## Free fatty acids in whole Caenorhabditis elegans adults on control RNAi at day 2 of adulthood

Whole young adult C. elegans, two days into adulthood, were raised for two generations on bacteria carrying a control RNAi construct. They were extracted for unesterified (free) fatty acids, which were measured by targeted UPLC-MS/MS in negative ion mode. These animals serve as the young reference for a study of how slowing ribosomal RNA synthesis by RNA polymerase I affects metabolism and aging.

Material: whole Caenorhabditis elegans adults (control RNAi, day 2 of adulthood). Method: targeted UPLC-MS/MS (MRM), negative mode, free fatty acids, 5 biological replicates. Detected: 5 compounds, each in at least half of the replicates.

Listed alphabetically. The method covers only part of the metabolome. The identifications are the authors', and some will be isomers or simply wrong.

* EPA
* FA 16:1
* FA 18:1
* FA 20:4
* Myristic acid

The panel covers saturated, monounsaturated and long-chain polyunsaturated species, including eicosapentaenoic acid and a 20:4 eicosatetraenoic acid. C. elegans makes these C20 polyunsaturated fatty acids with its own desaturases, because its E. coli diet does not supply them. The 20:4 assignment does not say whether it is arachidonic acid or the omega-3 isomer, and both occur in worms.